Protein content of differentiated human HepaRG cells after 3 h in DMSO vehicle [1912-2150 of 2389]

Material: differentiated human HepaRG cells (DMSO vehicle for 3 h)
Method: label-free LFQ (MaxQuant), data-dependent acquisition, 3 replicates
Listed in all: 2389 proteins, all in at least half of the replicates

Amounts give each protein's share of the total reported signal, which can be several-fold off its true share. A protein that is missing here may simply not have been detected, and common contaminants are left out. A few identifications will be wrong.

| rank | gene | description | amount (ppm) |
| --- | --- | --- | --- |
| 1912 | CP | Ceruloplasmin | 47 |
| 1913 | DNM1L | Dynamin-1-like protein | 47 |
| 1914 | CTBP1 | C-terminal-binding protein 1 | 47 |
| 1915 | DUT | Deoxyuridine 5'-triphosphate nucleotidohydrolase, mitochondrial | 47 |
| 1916 | IFI30 | Gamma-interferon-inducible lysosomal thiol reductase | 47 |
| 1917 | C8orf82 | UPF0598 protein C8orf82 | 47 |
| 1918 | ATG7 | Ubiquitin-like modifier-activating enzyme ATG7 | 47 |
| 1919 | EPB41L2 | Band 4.1-like protein 2 | 47 |
| 1920 | GMPPA | Mannose-1-phosphate guanylyltransferase regulatory subunit alpha | 47 |
| 1921 | UBLCP1 | Ubiquitin-like domain-containing CTD phosphatase 1 | 47 |
| 1922 | FERMT2 | Fermitin family homolog 2 | 47 |
| 1923 | BUB3 | Mitotic checkpoint protein BUB3 | 47 |
| 1924 | H1-5 | Histone H1.5 | 47 |
| 1925 | EIF2B3 | Translation initiation factor eIF2B subunit gamma | 47 |
| 1926 | ELMOD2 | ELMO domain-containing protein 2 | 47 |
| 1927 | ARSL | Arylsulfatase L | 47 |
| 1928 | AP3S1 | AP-3 complex subunit sigma-1 | 47 |
| 1929 | PLOD1 | Procollagen-lysine,2-oxoglutarate 5-dioxygenase 1 | 47 |
| 1930 | AP3D1 | AP-3 complex subunit delta-1 | 47 |
| 1931 | FAM120A | Constitutive coactivator of PPAR-gamma-like protein 1 | 47 |
| 1932 | DPY30 | Protein dpy-30 homolog | 47 |
| 1933 | RDH5 | Retinol dehydrogenase 5 | 46 |
| 1934 | CISD3 | CDGSH iron-sulfur domain-containing protein 3, mitochondrial | 46 |
| 1935 | TNFAIP8 | Tumor necrosis factor alpha-induced protein 8 | 46 |
| 1936 | VPS25 | Vacuolar protein-sorting-associated protein 25 | 46 |
| 1937 | DNASE2 | Deoxyribonuclease-2-alpha | 46 |
| 1938 | DRG1 | Developmentally-regulated GTP-binding protein 1 | 46 |
| 1939 | SF3A3 | Splicing factor 3A subunit 3 | 46 |
| 1940 | AGFG1 | Arf-GAP domain and FG repeat-containing protein 1 | 46 |
| 1941 | RETSAT | All-trans-retinol 13,14-reductase | 46 |
| 1942 | TXLNA | Alpha-taxilin | 46 |
| 1943 | DNAJC11 | DnaJ homolog subfamily C member 11 | 46 |
| 1944 | SPG7 | Mitochondrial inner membrane m-AAA protease component paraplegin | 46 |
| 1945 | LUC7L3 | Luc7-like protein 3 | 46 |
| 1946 | ACTL8 | Actin-like protein 8 | 45 |
| 1947 | IPO5 | Importin-5 | 45 |
| 1948 | PUF60 | Poly(U)-binding-splicing factor PUF60 | 45 |
| 1949 | RPA1 | Replication protein A 70 kDa DNA-binding subunit | 45 |
| 1950 | EMC1 | ER membrane protein complex subunit 1 | 45 |
| 1951 | ACSM5 | Acyl-coenzyme A synthetase ACSM5, mitochondrial | 45 |
| 1952 | BID | BH3-interacting domain death agonist | 45 |
| 1953 | PPP1CC | Serine/threonine-protein phosphatase PP1-gamma catalytic subunit | 45 |
| 1954 | MAP2K3 | Dual specificity mitogen-activated protein kinase kinase 3 | 45 |
| 1955 | PRPF40A | Pre-mRNA-processing factor 40 homolog A | 45 |
| 1956 | VPS36 | Vacuolar protein-sorting-associated protein 36 | 45 |
| 1957 | GPHN | Gephyrin | 45 |
| 1958 | CD2AP | CD2-associated protein | 45 |
| 1959 | RRM2B | Ribonucleoside-diphosphate reductase subunit M2 B | 45 |
| 1960 | UCHL3 | Ubiquitin carboxyl-terminal hydrolase isozyme L3 | 45 |
| 1961 | VPS4A | Vacuolar protein sorting-associated protein 4A | 45 |
| 1962 | DMAC2L | ATP synthase subunit s, mitochondrial | 45 |
| 1963 | ME3 | NADP-dependent malic enzyme, mitochondrial | 44 |
| 1964 | TRNT1 | CCA tRNA nucleotidyltransferase 1, mitochondrial | 44 |
| 1965 | TIPRL | TIP41-like protein | 44 |
| 1966 | CLPB | Mitochondrial disaggregase | 44 |
| 1967 | PRMT5 | Protein arginine N-methyltransferase 5 | 44 |
| 1968 | SUPT16H | FACT complex subunit SPT16 | 44 |
| 1969 | OMA1 | Metalloendopeptidase OMA1, mitochondrial | 44 |
| 1970 | ELAVL1 | ELAV-like protein 1 | 44 |
| 1971 | CLPTM1L | Lipid scramblase CLPTM1L | 44 |
| 1972 | IDE | Insulin-degrading enzyme | 44 |
| 1973 | MIA2 | Melanoma inhibitory activity protein 2 | 44 |
| 1974 | CIRBP | Cold-inducible RNA-binding protein | 44 |
| 1975 | RSU1 | Ras suppressor protein 1 | 44 |
| 1976 | NPLOC4 | Nuclear protein localization protein 4 homolog | 44 |
| 1977 | TMX1 | Thioredoxin-related transmembrane protein 1 | 44 |
| 1978 | COQ8A | Atypical kinase COQ8A, mitochondrial | 44 |
| 1979 | PFDN4 | Prefoldin subunit 4 | 44 |
| 1980 | MEMO1 | Protein MEMO1 | 44 |
| 1981 | USP7 | Ubiquitin carboxyl-terminal hydrolase 7 | 43 |
| 1982 | KYAT3 | Kynurenine--oxoglutarate transaminase 3 | 43 |
| 1983 | TMEM33 | Transmembrane protein 33 | 43 |
| 1984 | HNRNPR | Heterogeneous nuclear ribonucleoprotein R | 43 |
| 1985 | UPP1 | Uridine phosphorylase 1 | 43 |
| 1986 | DYNC1LI2 | Cytoplasmic dynein 1 light intermediate chain 2 | 43 |
| 1987 | THRAP3 | Thyroid hormone receptor-associated protein 3 | 43 |
| 1988 | PBDC1 | Protein PBDC1 | 43 |
| 1989 | ABCC2 | ATP-binding cassette sub-family C member 2 | 43 |
| 1990 | MRPL23 | Large ribosomal subunit protein uL23m | 43 |
| 1991 | CSTB | Cystatin-B | 43 |
| 1992 | BZW2 | eIF5-mimic protein 1 | 43 |
| 1993 | CARM1 | Histone-arginine methyltransferase CARM1 | 43 |
| 1994 | MYOF | Myoferlin | 42 |
| 1995 | EIF4G2 | Eukaryotic translation initiation factor 4 gamma 2 | 42 |
| 1996 | PTRH2 | Peptidyl-tRNA hydrolase 2, mitochondrial | 42 |
| 1997 | PTGFRN | Prostaglandin F2 receptor negative regulator | 42 |
| 1998 | NUBPL | Iron-sulfur cluster transfer protein NUBPL | 42 |
| 1999 | SLC39A7 | Zinc transporter SLC39A7 | 42 |
| 2000 | VWA8 | von Willebrand factor A domain-containing protein 8 | 42 |
| 2001 | KPNA3 | Importin subunit alpha-4 | 42 |
| 2002 | GNPDA1/GNPDA2 | Glucosamine-6-phosphate deaminase 1 | 42 |
| 2003 | ACOT8 | Acyl-coenzyme A thioesterase 8 | 42 |
| 2004 | COPS5 | COP9 signalosome complex subunit 5 | 42 |
| 2005 | HUWE1 | E3 ubiquitin-protein ligase HUWE1 | 42 |
| 2006 | SF3B3 | Splicing factor 3B subunit 3 | 41 |
| 2007 | ELAC2 | Zinc phosphodiesterase ELAC protein 2 | 41 |
| 2008 | CSK | Tyrosine-protein kinase CSK | 41 |
| 2009 | TATDN1 | Deoxyribonuclease TATDN1 | 41 |
| 2010 | AP1S1 | AP-1 complex subunit sigma-1A | 41 |
| 2011 | UAP1 | UDP-N-acetylhexosamine pyrophosphorylase | 41 |
| 2012 | HGH1 | Protein HGH1 homolog | 41 |
| 2013 | GNAQ | Guanine nucleotide-binding protein G(q) subunit alpha | 41 |
| 2014 | EPS15L1 | Epidermal growth factor receptor substrate 15-like 1 | 41 |
| 2015 | ACACA | Acetyl-CoA carboxylase 1 | 41 |
| 2016 | ENDOD1 | Endonuclease domain-containing 1 protein | 41 |
| 2017 | DSP | Desmoplakin | 41 |
| 2018 | SLC27A3 | Long-chain fatty acid transport protein 3 | 41 |
| 2019 | NASP | Nuclear autoantigenic sperm protein | 41 |
| 2020 | DFFA | DNA fragmentation factor subunit alpha | 41 |
| 2021 | SERPINB9/SERPINB8 | Serpin B9 | 41 |
| 2022 | FAM50A/FAM50B | Protein FAM50A | 41 |
| 2023 | AASDHPPT | L-aminoadipate-semialdehyde dehydrogenase-phosphopantetheinyl transferase | 41 |
| 2024 | METAP2 | Methionine aminopeptidase 2 | 41 |
| 2025 | DCTD | Deoxycytidylate deaminase | 41 |
| 2026 | GMPR | GMP reductase 1 | 41 |
| 2027 | CASP7 | Caspase-7 | 41 |
| 2028 | CCAR1 | Cell division cycle and apoptosis regulator protein 1 | 41 |
| 2029 | APIP | Methylthioribulose-1-phosphate dehydratase | 41 |
| 2030 | ARPC1A | Actin-related protein 2/3 complex subunit 1A | 40 |
| 2031 | ACADS | Short-chain specific acyl-CoA dehydrogenase, mitochondrial | 40 |
| 2032 | PLIN4 | Perilipin-4 | 40 |
| 2033 | HGS | Hepatocyte growth factor-regulated tyrosine kinase substrate | 40 |
| 2034 | CCDC6 | Coiled-coil domain-containing protein 6 | 40 |
| 2035 | SCAMP2 | Secretory carrier-associated membrane protein 2 | 40 |
| 2036 | LMF2 | Lipase maturation factor 2 | 40 |
| 2037 | GORASP2 | Golgi reassembly-stacking protein 2 | 40 |
| 2038 | COQ5 | 2-methoxy-6-polyprenyl-1,4-benzoquinol methylase, mitochondrial | 40 |
| 2039 | FKBP8 | Peptidyl-prolyl cis-trans isomerase FKBP8 | 40 |
| 2040 | RANGAP1 | Ran GTPase-activating protein 1 | 40 |
| 2041 | FAF2 | FAS-associated factor 2 | 40 |
| 2042 | AADAC | Arylacetamide deacetylase | 39 |
| 2043 | FOXRED1 | FAD-dependent oxidoreductase domain-containing protein 1 | 39 |
| 2044 | PALS2 | Protein PALS2 | 39 |
| 2045 | F11R | Junctional adhesion molecule A | 39 |
| 2046 | GOSR1 | Golgi SNAP receptor complex member 1 | 39 |
| 2047 | AP3M1 | AP-3 complex subunit mu-1 | 39 |
| 2048 | DCTN3 | Dynactin subunit 3 | 39 |
| 2049 | SF3B2 | Splicing factor 3B subunit 2 | 39 |
| 2050 | TCEA1 | Transcription elongation factor A protein 1 | 39 |
| 2051 | TMCO1 | Calcium load-activated calcium channel | 38 |
| 2052 | TLN2 | Talin-2 | 38 |
| 2053 | NAA50 | N-alpha-acetyltransferase 50 | 38 |
| 2054 | INF2 | Inverted formin-2 | 38 |
| 2055 | NAE1 | NEDD8-activating enzyme E1 regulatory subunit | 38 |
| 2056 | SCYL1 | N-terminal kinase-like protein | 38 |
| 2057 | RFTN1 | Raftlin | 38 |
| 2058 | APCS | Serum amyloid P-component | 38 |
| 2059 | RAP2C | Ras-related protein Rap-2c | 38 |
| 2060 | QPRT | Nicotinate-nucleotide pyrophosphorylase [carboxylating] | 38 |
| 2061 | VARS2 | Valine--tRNA ligase, mitochondrial | 38 |
| 2062 | MATR3 | Matrin-3 | 38 |
| 2063 | PLD3 | 5'-3' exonuclease PLD3 | 38 |
| 2064 | COX7A2L | Cytochrome c oxidase subunit 7A2-like, mitochondrial | 38 |
| 2065 | SCARB1 | Scavenger receptor class B member 1 | 38 |
| 2066 | GSDME | Gasdermin-E | 38 |
| 2067 | SEPHS1 | Selenide, water dikinase 1 | 37 |
| 2068 | FN3KRP | Ketosamine-3-kinase | 37 |
| 2069 | PDXDC1 | Pyridoxal-dependent decarboxylase domain-containing protein 1 | 37 |
| 2070 | POLR2C | DNA-directed RNA polymerase II subunit RPB3 | 37 |
| 2071 | IPO7 | Importin-7 | 37 |
| 2072 | EIF2A | Eukaryotic translation initiation factor 2A | 37 |
| 2073 | THUMPD1 | THUMP domain-containing protein 1 | 37 |
| 2074 | CASP4/CASP5 | Caspase-4 | 37 |
| 2075 | MRPL35 | Large ribosomal subunit protein bL35m | 37 |
| 2076 | NTMT1 | N-terminal Xaa-Pro-Lys N-methyltransferase 1 | 37 |
| 2077 | MAPRE3 | Microtubule-associated protein RP/EB family member 3 | 37 |
| 2078 | GOLGA2 | Golgin subfamily A member 2 | 37 |
| 2079 | UGT1A3 | UDP-glucuronosyltransferase 1A3 | 37 |
| 2080 | DCPS | m7GpppX diphosphatase | 37 |
| 2081 | PFDN5 | Prefoldin subunit 5 | 37 |
| 2082 | AP1G1 | AP-1 complex subunit gamma-1 | 37 |
| 2083 | OGA | Protein O-GlcNAcase | 37 |
| 2084 | SKIC3 | Superkiller complex protein 3 | 37 |
| 2085 | ADRM1 | Proteasomal ubiquitin receptor ADRM1 | 37 |
| 2086 | ABCB7 | Iron-sulfur clusters transporter ABCB7, mitochondrial | 37 |
| 2087 | PURB | Transcriptional regulator protein Pur-beta | 37 |
| 2088 | SSRP1 | FACT complex subunit SSRP1 | 37 |
| 2089 | METAP1 | Methionine aminopeptidase 1 | 37 |
| 2090 | UNC45A | Protein unc-45 homolog A | 37 |
| 2091 | MFN2 | Mitofusin-2 | 36 |
| 2092 | CYP2C19 | Cytochrome P450 2C19 | 36 |
| 2093 | COQ6 | Ubiquinone biosynthesis monooxygenase COQ6, mitochondrial | 36 |
| 2094 | UPF1 | Regulator of nonsense transcripts 1 | 36 |
| 2095 | TIMM29 | Mitochondrial import inner membrane translocase subunit Tim29 | 36 |
| 2096 | STMN1 | Stathmin | 36 |
| 2097 | DHX15 | ATP-dependent RNA helicase DHX15 | 36 |
| 2098 | MPV17 | Mitochondrial inner membrane protein Mpv17 | 36 |
| 2099 | SART3 | Spliceosome associated factor 3, U4/U6 recycling protein | 36 |
| 2100 | PSMG4 | Proteasome assembly chaperone 4 | 36 |
| 2101 | VIL1 | Villin-1 | 36 |
| 2102 | TSNAX | Translin-associated protein X | 35 |
| 2103 | ENY2 | Transcription and mRNA export factor ENY2 | 35 |
| 2104 | VAMP8 | Vesicle-associated membrane protein 8 | 35 |
| 2105 | CSTF2/CSTF2T | Cleavage stimulation factor subunit 2 | 35 |
| 2106 | USP10 | Ubiquitin carboxyl-terminal hydrolase 10 | 35 |
| 2107 | ACOX3 | Peroxisomal acyl-coenzyme A oxidase 3 | 35 |
| 2108 | RPS6KA3 | Ribosomal protein S6 kinase alpha-3 | 35 |
| 2109 | STXBP2 | Syntaxin-binding protein 2 | 35 |
| 2110 | UTRN | Utrophin | 35 |
| 2111 | OSBPL9 | Oxysterol-binding protein-related protein 9 | 35 |
| 2112 | PFAS | Phosphoribosylformylglycinamidine synthase | 35 |
| 2113 | FARP1 | FERM, ARHGEF and pleckstrin domain-containing protein 1 | 35 |
| 2114 | SORT1 | Sortilin | 35 |
| 2115 | PCYT1A/PCYT1B | Choline-phosphate cytidylyltransferase A | 35 |
| 2116 | L3HYPDH | Trans-3-hydroxy-L-proline dehydratase | 35 |
| 2117 | TBCE | Tubulin-specific chaperone E | 34 |
| 2118 | BROX | BRO1 domain-containing protein BROX | 34 |
| 2119 | HEBP2 | Heme-binding protein 2 | 34 |
| 2120 | LRP6 | Low-density lipoprotein receptor-related protein 6 | 34 |
| 2121 | SEC24D | Protein transport protein Sec24D | 34 |
| 2122 | CUL1 | Cullin-1 | 34 |
| 2123 | ABHD12 | Lysophosphatidylserine lipase ABHD12 | 34 |
| 2124 | MAPK14 | Mitogen-activated protein kinase 14 | 34 |
| 2125 | RDH13 | Retinol dehydrogenase 13 | 34 |
| 2126 | RECQL | ATP-dependent DNA helicase Q1 | 34 |
| 2127 | TBC1D5 | TBC1 domain family member 5 | 34 |
| 2128 | STX7 | Syntaxin-7 | 34 |
| 2129 | STARD5 | StAR-related lipid transfer protein 5 | 34 |
| 2130 | MRPL9 | Large ribosomal subunit protein bL9m | 34 |
| 2131 | LPGAT1 | Acyl-CoA:lysophosphatidylglycerol acyltransferase 1 | 34 |
| 2132 | EPPK1 | Epiplakin | 34 |
| 2133 | GSDMD | Gasdermin-D | 33 |
| 2134 | EIF3M | Eukaryotic translation initiation factor 3 subunit M | 33 |
| 2135 | BCCIP | BRCA2 and CDKN1A-interacting protein | 33 |
| 2136 | RGN | Regucalcin | 33 |
| 2137 | GON7 | EKC/KEOPS complex subunit GON7 | 33 |
| 2138 | AIP | AH receptor-interacting protein | 33 |
| 2139 | LSM5 | U6 snRNA-associated Sm-like protein LSm5 | 33 |
| 2140 | GFER | FAD-linked sulfhydryl oxidase ALR | 33 |
| 2141 | ELOVL1 | Very long chain fatty acid elongase 1 | 33 |
| 2142 | ZC3HAV1 | Zinc finger CCCH-type antiviral protein 1 | 33 |
| 2143 | DDX46 | Probable ATP-dependent RNA helicase DDX46 | 33 |
| 2144 | NCKAP1 | Nck-associated protein 1 | 33 |
| 2145 | SQLE | Squalene monooxygenase | 33 |
| 2146 | PICALM | Phosphatidylinositol-binding clathrin assembly protein | 32 |
| 2147 | TRA2B | Transformer-2 protein homolog beta | 32 |
| 2148 | PYCR2 | Pyrroline-5-carboxylate reductase 2 | 32 |
| 2149 | PIN4 | Peptidyl-prolyl cis-trans isomerase NIMA-interacting 4 | 32 |
| 2150 | DTX3L | E3 ubiquitin-protein ligase DTX3L | 32 |